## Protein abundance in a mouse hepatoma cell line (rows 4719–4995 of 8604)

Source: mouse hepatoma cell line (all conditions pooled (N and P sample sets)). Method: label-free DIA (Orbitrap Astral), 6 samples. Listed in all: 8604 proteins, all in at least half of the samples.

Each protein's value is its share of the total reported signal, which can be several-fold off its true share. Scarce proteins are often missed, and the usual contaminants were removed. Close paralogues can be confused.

Rank	Symbol	Amount (ppm)	Detected in
4719	Ncaph2	19	6/6
4720	Cers5	19	6/6
4721	Nav1	19	6/6
4722	Nsd1	19	6/6
4723	Dennd6a	19	6/6
4724	Arhgef26	19	6/6
4725	Vps52	19	6/6
4726	Saraf	19	6/6
4727	Gemin6	19	6/6
4728	Ddhd2	19	6/6
4729	Fundc2	19	6/6
4730	Tnfaip8	19	6/6
4731	Orc1	19	6/6
4732	Rnf113a2	19	6/6
4733	Parl	19	6/6
4734	Fpgs	19	6/6
4735	Reep6	19	6/6
4736	Pals1	19	6/6
4737	Kif3a	19	6/6
4738	Prim1	19	6/6
4739	Gcfc2	19	6/6
4740	Rps6ka4	19	6/6
4741	Klc4	19	6/6
4742	R3hdm1	19	6/6
4743	Pfkfb2	19	6/6
4744	Slc25a17	19	6/6
4745	Podxl	19	6/6
4746	Caap1	19	6/6
4747	Tfb2m	19	6/6
4748	Tff2	19	6/6
4749	Senp6	18	6/6
4750	Smc5	18	6/6
4751	Naa30	18	6/6
4752	Mcmbp	18	6/6
4753	Parp12	18	6/6
4754	Synj1	18	6/6
4755	Pdxp	18	6/6
4756	Pex1	18	6/6
4757	Zfp91	18	6/6
4758	Mtmr3	18	6/6
4759	Sars2	18	6/6
4760	Stx18	18	6/6
4761	Rimoc1	18	6/6
4762	Crtc2	18	6/6
4763	Mideas	18	6/6
4764	Baz1a	18	6/6
4765	Ccdc125	18	6/6
4766	Arln	18	6/6
4767	Xrcc4	18	6/6
4768	Tp53bp2	18	6/6
4769	Tubb4a	18	5/6
4770	Marf1	18	6/6
4771	Cops5	18	6/6
4772	Aamp	18	6/6
4773	Commd1	18	6/6
4774	Tbc1d10b	18	6/6
4775	Gripap1	18	6/6
4776	Ppp1r13l	18	6/6
4777	Ndufaf6	18	6/6
4778	Gpalpp1	18	6/6
4779	Acp5	18	6/6
4780	Med25	18	6/6
4781	Stambpl1	18	6/6
4782	Mms19	18	6/6
4783	Lin54	18	6/6
4784	Arhgap23	18	6/6
4785	Fkbp14	18	6/6
4786	Cwc25	18	6/6
4787	Scrn2	18	6/6
4788	Osbpl2	18	6/6
4789	Tmc8	18	6/6
4790	Rpl36a	18	6/6
4791	Arhgap21	18	6/6
4792	COA4	18	6/6
4793	Tprg1l	18	6/6
4794	Klhdc4	18	6/6
4795	Trappc8	18	6/6
4796	Cemip2	18	6/6
4797	Arhgef28	18	6/6
4798	Fut8	18	6/6
4799	Cox15	18	6/6
4800	2310061I04Rik	18	6/6
4801	Mnt	18	6/6
4802	Apbb2	18	6/6
4803	Trmt6	18	6/6
4804	Cnnm3	18	6/6
4805	Uaca	18	6/6
4806	Fndc3a	18	6/6
4807	Bap1	18	6/6
4808	Prkag2	18	6/6
4809	Dhx29	18	6/6
4810	Mcrs1	18	6/6
4811	Mboat1	18	6/6
4812	Becn1	18	6/6
4813	Ankrd52	18	6/6
4814	Rps26	18	6/6
4815	Cutc	18	6/6
4816	Riok1	18	6/6
4817	Rabepk	18	6/6
4818	Cenpt	18	6/6
4819	Ap1g2	18	6/6
4820	Dr1	18	6/6
4821	Prkci	18	6/6
4822	Mfsd5	18	5/6
4823	Ocrl	18	6/6
4824	H2-Q4	18	6/6
4825	Rhpn2	18	6/6
4826	Mto1	18	6/6
4827	Dnph1	18	6/6
4828	Smg9	18	6/6
4829	Zswim8	18	6/6
4830	Tnrc6b	18	6/6
4831	Dlg5	18	6/6
4832	Dcun1d5	18	6/6
4833	Gpr108	18	6/6
4834	Trappc6b	18	6/6
4835	Abca7	18	6/6
4836	Ptp4a1	18	6/6
4837	Sord	18	6/6
4838	Ccdc117	18	6/6
4839	Med9	18	6/6
4840	Man2b1	18	6/6
4841	Znf346	18	6/6
4842	Ndufb11	18	6/6
4843	Rfx5	18	6/6
4844	Uvrag	18	6/6
4845	Kif1b	18	6/6
4846	Snx19	18	6/6
4847	Gmppa	18	6/6
4848	Usp25	18	6/6
4849	Znf609	18	6/6
4850	Tnfrsf1a	18	6/6
4851	Ccdc59	18	6/6
4852	Ndufb1	18	5/6
4853	Parg	18	6/6
4854	Ube2o	18	6/6
4855	Dip2b	18	6/6
4856	Pex13	18	6/6
4857	L3mbtl3	18	6/6
4858	Actr8	18	6/6
4859	Bri3	18	6/6
4860	Polr3h	18	6/6
4861	Sntb1	18	6/6
4862	Exoc1	18	6/6
4863	Mfsd6	18	6/6
4864	Timeless	18	6/6
4865	Cog1	18	6/6
4866	Tada1	18	6/6
4867	Cdca5	18	5/6
4868	Dtd1	18	6/6
4869	Ctdsp1	17	6/6
4870	Fas	17	6/6
4871	Mad2l1bp	17	6/6
4872	Mtpap	17	6/6
4873	Ctns	17	6/6
4874	Rtn4rl2	17	6/6
4875	Pros1	17	6/6
4876	Chka	17	6/6
4877	Mrps24	17	6/6
4878	Vps33b	17	6/6
4879	Znf280d	17	6/6
4880	Fbxl4	17	6/6
4881	Nme6	17	6/6
4882	Cldnd1	17	6/6
4883	Mettl16	17	6/6
4884	Prdm10	17	6/6
4885	Zfp971	17	6/6
4886	Zfp869	17	6/6
4887	Ccdc120	17	6/6
4888	Ambra1	17	6/6
4889	Rybp	17	6/6
4890	Ifi205a	17	6/6
4891	Sco2	17	6/6
4892	Rngtt	17	6/6
4893	Nif3l1	17	6/6
4894	Hivep2	17	6/6
4895	Gzf1	17	6/6
4896	E2f3	17	6/6
4897	Cpped1	17	6/6
4898	Camsap1	17	6/6
4899	Tns3	17	6/6
4900	Bloc1s5	17	6/6
4901	Nsd2	17	6/6
4902	Tmem97	17	6/6
4903	Dnajc14	17	6/6
4904	Hspa2	17	6/6
4905	Jun	17	6/6
4906	Cebpzos	17	6/6
4907	Stx17	17	6/6
4908	Kif3b	17	6/6
4909	Ikbkb	17	6/6
4910	Traf3ip2	17	6/6
4911	Cdr2l	17	6/6
4912	Rspry1	17	6/6
4913	Brd9	17	6/6
4914	Supt7l	17	6/6
4915	Trappc11	17	6/6
4916	Scly	17	6/6
4917	Fn3krp	17	6/6
4918	Zftraf1	17	6/6
4919	Gorab	17	6/6
4920	Glul	17	6/6
4921	Rpp30	17	6/6
4922	C1rl	17	6/6
4923	Trip6	17	6/6
4924	Serpine1	17	6/6
4925	Cttnbp2nl	17	6/6
4926	Prr11	17	6/6
4927	Ctif	17	6/6
4928	Tut7	17	6/6
4929	Nhsl1	17	6/6
4930	Rap2c	17	6/6
4931	Coq6	17	6/6
4932	Sco1	17	6/6
4933	Stap2	17	6/6
4934	Galnt12	17	6/6
4935	Map1b	17	6/6
4936	Ncs1	17	6/6
4937	Maff	17	6/6
4938	Nudt14	17	6/6
4939	Raet1e	17	6/6
4940	Cabin1	17	6/6
4941	Ccdc71	17	6/6
4942	Gnpda1	17	6/6
4943	Zfyve27	17	6/6
4944	Nrip1	17	6/6
4945	Morf4l1	17	6/6
4946	Retsat	17	6/6
4947	Nudt12	17	6/6
4948	Ggps1	17	6/6
4949	Timp3	17	6/6
4950	Rasa1	17	6/6
4951	Sp1	17	6/6
4952	Kntc1	17	6/6
4953	Ccdc9b	17	6/6
4954	Ube2q1	17	6/6
4955	Znf385a	17	6/6
4956	Psmg1	17	6/6
4957	St3gal6	17	6/6
4958	Traf4	17	6/6
4959	Rps6kb1	17	6/6
4960	Scaf4	17	6/6
4961	Sik3	17	6/6
4962	Cdk6	17	6/6
4963	Ap4m1	17	6/6
4964	Abca5	17	6/6
4965	Dis3l	17	6/6
4966	Ep400	17	6/6
4967	Entpd6	17	6/6
4968	C2cd2l	17	6/6
4969	Samd1	17	6/6
4970	Bhlhe40	17	6/6
4971	Top3b	17	6/6
4972	Cks2	17	5/6
4973	Taok2	17	6/6
4974	Appl2	17	6/6
4975	Pwwp2b	17	6/6
4976	Bicral	17	6/6
4977	Tyms	17	6/6
4978	Nol3	17	6/6
4979	Herc2	16	6/6
4980	Arhgap35	16	6/6
4981	Psme4	16	6/6
4982	Rb1cc1	16	6/6
4983	Efcab14	16	6/6
4984	Tasp1	16	6/6
4985	Spp1	16	6/6
4986	Med31	16	6/6
4987	Runx2	16	6/6
4988	Sh2d4a	16	6/6
4989	Zbed6	16	6/6
4990	Slc27a1	16	6/6
4991	Dtx2	16	6/6
4992	Fuca2	16	6/6
4993	Unc13d	16	6/6
4994	Ppip5k2	16	6/6
4995	Tmem201	16	6/6